# ARF3 ADP-ribosylation factor 3 in Arabidopsis thaliana [P40940]

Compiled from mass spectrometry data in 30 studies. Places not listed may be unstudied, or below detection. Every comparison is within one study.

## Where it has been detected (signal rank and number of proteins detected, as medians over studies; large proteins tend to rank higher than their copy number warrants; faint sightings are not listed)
seed — no. 760 of 7800 (1 study)
rosette — no. 1100 of 4600 (2 studies, 740 to 1400)
root — no. 1600 of 5700 (6 studies, 740 to 2100)
shoot — no. 2000 of 6000 (3 studies, 1900 to 2000)
cultured cells — no. 2000 of 3500 (3 studies, 1100 to 3500)
mature pollen — no. 2200 of 3700 (1 study)
seedling — no. 2800 of 5200 (8 studies, middle half 2200 to 3000)
leaf — no. 2200 of 3100 (1 study)
leaf epidermis — no. 2400 of 3700 (1 study)
cell suspension culture — no. 2900 of 4800 (1 study)
whole plant — no. 3200 of 4600 (5 studies, 1600 to 5400)

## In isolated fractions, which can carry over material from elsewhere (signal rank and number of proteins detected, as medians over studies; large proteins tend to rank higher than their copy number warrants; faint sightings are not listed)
seed, monosomes — no. 710 of 6300 (1 study)
seed, polysomes — no. 960 of 5300 (1 study)
cell suspension culture, soluble fraction — no. 1100 of 6000 (1 study)
root, plasma membrane — no. 1300 of 4800 (1 study)